Pseudomonas aeruginosa Sel1 repeat family protein (PA3259) [Q9HYY1]

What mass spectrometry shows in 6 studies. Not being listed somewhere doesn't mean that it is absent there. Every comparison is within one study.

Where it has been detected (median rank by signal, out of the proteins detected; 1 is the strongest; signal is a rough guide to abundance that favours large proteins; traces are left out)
  cultured cells (Pseudomonas aeruginosa with Pseudomonas phage WCHPA-P1)	rank 1500 of 3400 (1 study)
  cultured cells	rank 2000 of 3800 (5 studies, 1900 to 2700)
  cultured cells (Pseudomonas aeruginosa with Pseudomonas phage phiKZ)	rank 2100 of 3300 (1 study)

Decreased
  oxaborole-resistant mutant 5 vs wild type — Pseudomonas aeruginosa cultured in LB medium to early stationary phase — 1.5× (n=4)
  oxaborole-resistant mutant 10 vs wild type — Pseudomonas aeruginosa cultured in LB medium to early stationary phase — 1.8× (n=4)
  oxaborole-resistant mutant 11 vs wild type — Pseudomonas aeruginosa cultured in LB medium to early stationary phase — 1.5× (n=4)